# Syntaxin PEP12 (PEP12), Saccharomyces cerevisiae

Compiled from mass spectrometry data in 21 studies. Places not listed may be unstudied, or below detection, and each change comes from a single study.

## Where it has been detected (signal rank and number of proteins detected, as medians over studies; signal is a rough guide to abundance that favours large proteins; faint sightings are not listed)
cultured cells; rank 2200 of 3700 (16 studies, middle half 1800 to 2500)

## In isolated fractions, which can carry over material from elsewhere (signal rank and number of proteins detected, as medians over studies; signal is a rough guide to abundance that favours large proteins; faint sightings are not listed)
cultured cells, carbonate-washed membranes; rank 850 of 2900 (1 study)

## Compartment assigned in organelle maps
endosome; yeast cells

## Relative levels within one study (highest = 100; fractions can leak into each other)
fractions of cultured cells: carbonate-washed membranes 100, crude membranes 47, ER membranes, Rtn1 immunoisolation 38, whole 23

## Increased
wild-type Saccharomyces cerevisiae cells grown in SCD medium | tunicamycin (4 h) vs untreated | 3.8x (n=4)
wild-type Saccharomyces cerevisiae cells grown in SCD medium | rpn4 deletion vs wild type, both untreated | 1.7x (n=4)
wild-type Saccharomyces cerevisiae cells grown in SCD medium | tunicamycin (4 h) vs untreated, in rpn4 deletion cells | 2.5x (n=4)
Saccharomyces cerevisiae chemostat cultures at dilution rate 0.2 per hour | nitrogen limitation (C/N 30) vs carbon limitation | 2x (n=2)
Saccharomyces cerevisiae chemostat cultures at dilution rate 0.2 per hour | nitrogen limitation (C/N 50) vs carbon limitation | 2.7x (n=2)
Saccharomyces cerevisiae chemostat cultures at dilution rate 0.2 per hour | nitrogen limitation (C/N 115) vs carbon limitation | 2.9x (n=2)
Saccharomyces cerevisiae BY4741 cells | 2 h glycerol at 37°C vs glucose, wild type | 1.7x (n=4)
whole-cell homogenate of Saccharomyces cerevisiae (strain SSY122) cells grown in SCD medium | 8 mM DTT (2 h) vs untreated | 10x (n=3)
whole-cell homogenate of Saccharomyces cerevisiae (strain SSY122) cells grown in SCD medium | 2 ug/ml tunicamycin (3 h) vs untreated | 8.9x (n=3)
mitochondria isolated from Saccharomyces cerevisiae YPH499 cells | Sam37 S194E,S199E,T201E phosphomimetic mutant vs wild type, both at 37 °C | 1.7x (n=4)

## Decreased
whole-cell extract of alpha-factor G1-arrested Saccharomyces cerevisiae cells | Zeocin vs untreated, in wild-type cells | 1.4x (n=3)
whole-cell extract of alpha-factor G1-arrested Saccharomyces cerevisiae cells | Zeocin vs untreated, in arp8 deletion cells | 1.5x (n=3)
Saccharomyces cerevisiae cells | 2 h recovery vs YPE growth, wild type | 1.6x (n=3)
Saccharomyces cerevisiae W303-derived yeast cells | atg13 pho81 double deletion vs wild type, both under nitrogen starvation | 1.5x (n=3)
whole cells of Saccharomyces cerevisiae strain BY4741 | oleate vs glucose as carbon source | 2.1x (n=4)
mitochondria isolated from Saccharomyces cerevisiae YPH499 cells | 37 °C vs 23 °C in wild type | 1.6x (n=4)

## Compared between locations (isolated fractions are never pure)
Saccharomyces cerevisiae cells expressing Elo3 bait grown in SCD complete medium | Elo3-isolated ER membranes vs whole cell lysate | 4.1x higher (n=3)
Saccharomyces cerevisiae cells expressing Rtn1 bait grown in SCD complete medium | Rtn1-isolated ER membranes vs whole cell lysate | 4.9x higher (n=3)

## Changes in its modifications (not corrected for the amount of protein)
S2 phosphorylation (P32854): Saccharomyces cerevisiae cells grown in synthetic dextrose complete medium | rim15 deletion vs wild type, both treated with rapamycin for 1 h | 2.1x lower (n=3)
S206 phosphorylation (P32854): Saccharomyces cerevisiae cells grown in synthetic dextrose complete medium | rapamycin for 1 h vs untreated, in npr1 deletion cells | 1.5x higher (n=3)
S23 phosphorylation (P32854): Saccharomyces cerevisiae cells grown in synthetic dextrose complete medium | rim15 deletion vs wild type, both treated with rapamycin for 1 h | 2.5x higher (n=3)